At2g24330 – Uncharacterized protein At2g24330 in Arabidopsis thaliana

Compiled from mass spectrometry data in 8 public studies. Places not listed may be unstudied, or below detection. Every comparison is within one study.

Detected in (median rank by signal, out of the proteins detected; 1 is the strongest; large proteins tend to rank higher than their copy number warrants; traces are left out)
* whole plant	#3300 of 10000 (1 study)
* root	#3500 of 7600 (3 studies, 2200 to 4900)
* seedling	#3200 of 5800 (2 studies, 2900 to 3500)
* seed	#5100 of 7800 (1 study)

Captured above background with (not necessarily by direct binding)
* streptavidin pull-downs from roots of Arabidopsis thaliana seedlings fed biotin | CASP1-TurboID vs cytosolic TurboID | 7.4× (n=3)
* streptavidin pull-downs from roots of Arabidopsis thaliana seedlings fed biotin | CASP1-TurboID vs plasma membrane TurboID (SYP122) | 14× (n=3)